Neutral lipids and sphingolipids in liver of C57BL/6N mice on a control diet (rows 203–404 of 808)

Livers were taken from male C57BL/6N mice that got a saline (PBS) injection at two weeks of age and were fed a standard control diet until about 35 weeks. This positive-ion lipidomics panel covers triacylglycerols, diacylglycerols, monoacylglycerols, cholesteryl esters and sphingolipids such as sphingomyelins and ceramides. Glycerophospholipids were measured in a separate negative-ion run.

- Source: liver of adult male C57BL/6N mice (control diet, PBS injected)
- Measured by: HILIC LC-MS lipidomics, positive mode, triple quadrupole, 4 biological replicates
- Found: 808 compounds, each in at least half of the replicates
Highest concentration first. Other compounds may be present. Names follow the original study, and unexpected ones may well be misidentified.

| rank | metabolite | found in |
| --- | --- | --- |
| 203 | TG 20:3_34:3 | 4/4 |
| 204 | TG 18:0_34:3 | 4/4 |
| 205 | Cer 18:1;O2/22:4 | 4/4 |
| 206 | DG 14:1_20:4 | 4/4 |
| 207 | TG 18:2_40:5 | 4/4 |
| 208 | DG 18:2_22:5 | 4/4 |
| 209 | TG 22:5_34:3 | 4/4 |
| 210 | TG 22:4_36:3 | 4/4 |
| 211 | DG 16:1_18:0 | 3/4 |
| 212 | TG 20:3_32:1 | 4/4 |
| 213 | SM 18:1;O2/22:1 | 4/4 |
| 214 | TG 22:6_32:2 | 4/4 |
| 215 | TG 16:1_40:7 | 4/4 |
| 216 | TG 20:4_38:5 | 4/4 |
| 217 | DG 18:2_20:2 | 4/4 |
| 218 | DG 18:1_20:5 | 4/4 |
| 219 | DG 18:1_20:2 | 4/4 |
| 220 | DG 16:1_20:0 | 4/4 |
| 221 | TG 22:6_38:5 | 4/4 |
| 222 | TG 16:1_34:4 | 4/4 |
| 223 | TG 22:5_32:1 | 4/4 |
| 224 | TG 18:1_42:7 | 4/4 |
| 225 | TG 20:4_38:4 | 4/4 |
| 226 | HexCer 18:1;O2/22:0 | 4/4 |
| 227 | DG 14:1_16:0 | 3/4 |
| 228 | TG 20:4_38:6 | 4/4 |
| 229 | TG 18:2_40:8 | 4/4 |
| 230 | DG 16:1_20:4 | 4/4 |
| 231 | TG 18:2_38:7 | 4/4 |
| 232 | TG 20:2_34:3 | 4/4 |
| 233 | DG 16:0_20:2 | 4/4 |
| 234 | TG 18:1_40:4 | 4/4 |
| 235 | TG 22:6_36:5 | 4/4 |
| 236 | DG 16:0_18:0 | 4/4 |
| 237 | MG 20:2 | 4/4 |
| 238 | TG 22:6_38:4 | 4/4 |
| 239 | TG 16:1_40:6 | 4/4 |
| 240 | DG 20:4_22:6 | 4/4 |
| 241 | TG 18:1_36:6 | 4/4 |
| 242 | TG 16:0_42:8 | 4/4 |
| 243 | TG 22:5_36:4 | 4/4 |
| 244 | TG 16:1_40:8 | 4/4 |
| 245 | DG 16:0_20:1 | 4/4 |
| 246 | TG 20:4_32:0 | 4/4 |
| 247 | DG 18:2_20:5 | 4/4 |
| 248 | TG 20:4_32:2 | 4/4 |
| 249 | DG 14:1_16:1 | 3/4 |
| 250 | TG 18:0_38:4 | 4/4 |
| 251 | TG 18:0_38:5 | 4/4 |
| 252 | TG 16:0_42:6 | 4/4 |
| 253 | TG 20:2_36:4 | 4/4 |
| 254 | DG 20:0_20:4 | 4/4 |
| 255 | DG 16:1_16:1 | 4/4 |
| 256 | DG 22:6_22:6 | 4/4 |
| 257 | TG 18:3_32:2 | 4/4 |
| 258 | DG 14:0_20:1 | 4/4 |
| 259 | MG 18:1 | 4/4 |
| 260 | Cer 18:1;O2/16:0 | 4/4 |
| 261 | DG 18:0_18:0 | 4/4 |
| 262 | TG 22:6_36:1 | 4/4 |
| 263 | TG 18:3_36:1 | 4/4 |
| 264 | DG 14:1_20:5 | 4/4 |
| 265 | TG 20:5_34:3 | 4/4 |
| 266 | SM 18:1;O2/18:0 | 4/4 |
| 267 | DG 18:2_22:4 | 3/4 |
| 268 | TG 18:3_32:0 | 4/4 |
| 269 | DG 16:1_18:3 | 3/4 |
| 270 | TG 20:2_32:1 | 4/4 |
| 271 | TG 16:0_34:0 | 3/4 |
| 272 | TG 16:0_36:6 | 4/4 |
| 273 | TG 16:0_40:4 | 4/4 |
| 274 | TG 16:0_40:2 | 4/4 |
| 275 | TG 16:0_40:3 | 4/4 |
| 276 | TG 18:1_42:6 | 4/4 |
| 277 | TG 20:5_36:4 | 4/4 |
| 278 | MG 18:0 | 4/4 |
| 279 | DG 16:0_16:0 | 4/4 |
| 280 | SM 18:1;O2/20:0 | 4/4 |
| 281 | TG 18:3_38:4 | 4/4 |
| 282 | DG 16:1_22:0 | 4/4 |
| 283 | DG 16:1_20:1 | 4/4 |
| 284 | DG 20:0_22:6 | 4/4 |
| 285 | TG 18:1_40:2 | 4/4 |
| 286 | TG 20:4_36:5 | 4/4 |
| 287 | TG 20:3_36:1 | 4/4 |
| 288 | DG 14:0_22:6 | 4/4 |
| 289 | DG 14:0_16:0 | 4/4 |
| 290 | TG 16:0_38:8 | 4/4 |
| 291 | TG 16:1_34:0 | 4/4 |
| 292 | TG 18:0_38:6 | 4/4 |
| 293 | TG 18:3_38:3 | 4/4 |
| 294 | TG 20:4_38:3 | 4/4 |
| 295 | TG 18:3_38:5 | 4/4 |
| 296 | TG 18:3_38:2 | 4/4 |
| 297 | Cer 18:1;O2/22:1 | 4/4 |
| 298 | TG 22:6_38:3 | 4/4 |
| 299 | TG 16:1_40:5 | 4/4 |
| 300 | TG 18:1_40:3 | 4/4 |
| 301 | TG 18:1_38:8 | 4/4 |
| 302 | TG 16:0_40:9 | 4/4 |
| 303 | TG 18:1_42:8 | 4/4 |
| 304 | TG 22:4_36:4 | 4/4 |
| 305 | TG 18:0_38:3 | 4/4 |
| 306 | DG 14:1_22:0 | 3/4 |
| 307 | TG 18:3_38:6 | 4/4 |
| 308 | TG 18:0_32:1 | 4/4 |
| 309 | Cer 18:1;O2/14:0 | 4/4 |
| 310 | TG 20:4_38:2 | 4/4 |
| 311 | TG 18:2_36:6 | 4/4 |
| 312 | DG 14:0_22:1 | 2/4 |
| 313 | TG 16:1_38:7 | 4/4 |
| 314 | TG 18:2_42:7 | 4/4 |
| 315 | MG 20:4 | 4/4 |
| 316 | TG 18:2_40:4 | 4/4 |
| 317 | MG 16:0 | 4/4 |
| 318 | TG 22:6_40:7 | 4/4 |
| 319 | HexCer 18:1;O2/16:0 | 4/4 |
| 320 | DG 18:2_22:0 | 4/4 |
| 321 | TG 22:5_32:0 | 4/4 |
| 322 | Cer 18:1;O2/22:3 | 4/4 |
| 323 | TG 18:0_36:5 | 4/4 |
| 324 | DG 18:0_20:3 | 3/4 |
| 325 | TG 22:6_38:2 | 4/4 |
| 326 | TG 22:4_32:1 | 4/4 |
| 327 | TG 20:5_32:1 | 4/4 |
| 328 | TG 22:4_34:3 | 4/4 |
| 329 | TG 20:3_38:4 | 4/4 |
| 330 | TG 20:3_38:5 | 4/4 |
| 331 | DG 16:0_22:2 | 3/4 |
| 332 | TG 18:0_38:2 | 4/4 |
| 333 | MG 22:4 | 4/4 |
| 334 | TG 18:2_42:6 | 4/4 |
| 335 | DG 14:1_18:0 | 2/4 |
| 336 | TG 18:3_36:5 | 4/4 |
| 337 | TG 20:3_32:2 | 4/4 |
| 338 | DG 18:0_20:0 | 3/4 |
| 339 | TG 20:3_38:6 | 4/4 |
| 340 | DG 18:1_22:0 | 3/4 |
| 341 | DG 14:0_20:2 | 3/4 |
| 342 | TG 18:3_34:0 | 3/4 |
| 343 | DG 18:1_22:1 | 3/4 |
| 344 | TG 18:0_40:7 | 4/4 |
| 345 | DG 14:1_22:2 | 3/4 |
| 346 | DG 14:0_22:0 | 3/4 |
| 347 | Cer 18:1;O2/20:5 | 4/4 |
| 348 | TG 22:5_32:2 | 4/4 |
| 349 | DG 18:3_20:4 | 3/4 |
| 350 | TG 20:3_36:5 | 4/4 |
| 351 | TG 18:1_40:9 | 4/4 |
| 352 | DG 16:1_20:3 | 3/4 |
| 353 | TG 22:6_34:4 | 4/4 |
| 354 | TG 18:2_40:2 | 4/4 |
| 355 | DG 22:0_22:6 | 4/4 |
| 356 | TG 20:2_36:1 | 4/4 |
| 357 | MG 22:6 | 4/4 |
| 358 | TG 20:3_32:0 | 4/4 |
| 359 | DG 20:3_22:6 | 4/4 |
| 360 | DG 20:4_20:4 | 4/4 |
| 361 | TG 20:4_40:7 | 4/4 |
| 362 | TG 20:3_38:2 | 4/4 |
| 363 | TG 16:1_42:7 | 4/4 |
| 364 | TG 22:5_38:6 | 4/4 |
| 365 | TG 22:2_34:1 | 4/4 |
| 366 | MG 18:3 | 4/4 |
| 367 | DG 22:5_22:6 | 4/4 |
| 368 | DG 14:0_18:0 | 2/4 |
| 369 | DG 20:0_20:1 | 4/4 |
| 370 | TG 18:0_32:2 | 4/4 |
| 371 | TG 22:6_40:6 | 4/4 |
| 372 | TG 20:4_34:0 | 4/4 |
| 373 | MG 14:0 | 4/4 |
| 374 | TG 16:0_42:9 | 4/4 |
| 375 | TG 18:3_40:7 | 4/4 |
| 376 | DG 18:1_22:2 | 4/4 |
| 377 | DG 22:4_22:6 | 3/4 |
| 378 | DG 18:3_20:0 | 3/4 |
| 379 | DG 18:3_20:2 | 4/4 |
| 380 | Cer 18:1;O2/20:2 | 4/4 |
| 381 | TG 18:2_38:8 | 4/4 |
| 382 | TG 22:2_34:2 | 4/4 |
| 383 | MG 22:5 | 3/4 |
| 384 | TG 18:2_40:3 | 4/4 |
| 385 | TG 18:3_40:6 | 4/4 |
| 386 | TG 20:3_38:3 | 4/4 |
| 387 | TG 22:6_40:8 | 4/4 |
| 388 | TG 22:5_36:1 | 4/4 |
| 389 | HexCer 18:1;O2/20:0 | 4/4 |
| 390 | Cer 18:1;O2/20:0 | 4/4 |
| 391 | DG 16:1_22:4 | 2/4 |
| 392 | TG 20:2_32:2 | 4/4 |
| 393 | MG 20:3 | 2/4 |
| 394 | DG 18:2_22:2 | 3/4 |
| 395 | TG 22:6_38:7 | 4/4 |
| 396 | TG 20:4_40:6 | 4/4 |
| 397 | TG 16:1_36:6 | 4/4 |
| 398 | TG 18:0_40:6 | 4/4 |
| 399 | DG 20:4_22:0 | 3/4 |
| 400 | TG 18:2_42:8 | 4/4 |
| 401 | TG 16:1_42:6 | 4/4 |
| 402 | HexCer 18:1;O2/22:1 | 4/4 |
| 403 | TG 18:0_32:0 | 4/4 |
| 404 | TG 20:4_40:8 | 4/4 |